## Drosophila melanogaster GAPsec TBC1 domain family member 13 [Q9VSM8]

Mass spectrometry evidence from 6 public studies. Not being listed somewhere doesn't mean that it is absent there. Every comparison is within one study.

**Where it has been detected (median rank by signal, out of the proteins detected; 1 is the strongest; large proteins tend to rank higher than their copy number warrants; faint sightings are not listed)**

* S2R+ cells [no. 2100 of 4200 (1 study)]
* prepupa [no. 2900 of 6900 (1 study)]
* larva [no. 3400 of 5100 (2 studies)]
* head [no. 3600 of 5800 (2 studies, 3600 to 3700)]

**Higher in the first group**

* P. entomophila infection (16 h) vs uninfected [dissected guts of adult male Drosophila melanogaster]: 1.7x (n=5)